**Sus scrofa CERT1, Ceramide transfer protein**

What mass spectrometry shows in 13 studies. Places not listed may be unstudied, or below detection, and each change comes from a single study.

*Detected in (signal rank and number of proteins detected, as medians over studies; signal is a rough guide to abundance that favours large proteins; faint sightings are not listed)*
- IPEC-J2 cells (Sus scrofa with Salmonella enterica): #740 of 2100 (1 study)
- IPEC-J2 cells: #750 of 2000 (1 study)
- pituitary gland: #1800 of 6400 (1 study)
- endometrium: #1900 of 5100 (1 study)
- pancreatic ductal organoids: #2500 of 8300 (1 study)
- lung: #1700 of 2800 (2 studies, 530 to 2800)
- anterior pituitary cells: #2600 of 6400 (1 study)
- pancreas: #2700 of 6500 (2 studies, 2500 to 2800)
- ileum: #2000 of 3300 (1 study)
- granulosa cells: #2000 of 3100 (1 study)
- liver: #2700 of 5600 (1 study)
- jejunum: #2300 of 3500 (1 study)
- lung: #3700 of 6100 (1 study)